**FA 16:1;DC**

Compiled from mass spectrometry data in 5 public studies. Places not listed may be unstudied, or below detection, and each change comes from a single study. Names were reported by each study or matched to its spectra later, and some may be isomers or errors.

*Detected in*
- blood serum (Homo sapiens) | 3 studies
- blood plasma (Mus musculus) | 2 studies
- blood plasma (Homo sapiens) | 1 study
- blood serum (Homo sapiens with Plasmodium falciparum) | 1 study
- feces (Mus musculus) | 1 study